# tRNA (guanine(26)-N(2))-dimethyltransferase 1 (At5g15810) in Arabidopsis thaliana

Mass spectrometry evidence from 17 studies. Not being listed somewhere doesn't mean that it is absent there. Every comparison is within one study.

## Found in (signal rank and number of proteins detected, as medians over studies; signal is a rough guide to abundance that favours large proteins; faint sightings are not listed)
* mature pollen — rank 1200 of 3700 (1 study)
* cell suspension culture — rank 1600 of 4800 (1 study)
* whole plant — rank 2200 of 4900 (3 studies, 1900 to 6300)
* seedling — rank 2400 of 5800 (5 studies, 2100 to 3500)
* root — rank 4100 of 6600 (3 studies, 2700 to 5200)

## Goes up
* 6-day-old Arabidopsis thaliana Col-0 seedlings; lincomycin vs untreated, in Col-0: 3.1-fold (n=3)

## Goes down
* whole seedlings of Arabidopsis thaliana Col-0 grown 3 days in the dark; 24 h white light vs 0 h (etiolated): 1.5-fold (n=3)
* 3-day-old Arabidopsis thaliana seedlings; heterozygous uS10c deletion vs wild type: 2.2-fold (n=3)
* Arabidopsis thaliana cell suspension cultures; light-grown vs dark-grown: 1.5-fold (n=4)
* Arabidopsis thaliana plants; carbon starvation vs control with carbon, in atg7 knockout: 2.3-fold (n=4)
* Arabidopsis thaliana plants; nitrogen starvation vs control with nitrogen, in atg7 knockout: 1.8-fold (n=4)

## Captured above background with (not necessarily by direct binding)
* streptavidin pull-downs from biotin-treated 7-day-old Arabidopsis thaliana seedlings; GBPL3-TurboID-3HA pull-down vs wild-type control pull-down: quantified only in GBPL3 bait (n=2)
* AtGRP7 RNA-bait pull-downs from nuclear protein extract of Arabidopsis thaliana seedlings vs empty-bead pull-downs from nuclear protein extract of Arabidopsis thaliana seedlings; AtGRP7 RNA bait pull-down vs empty beads: quantified only in AtGRP7 RNA bait (n=4)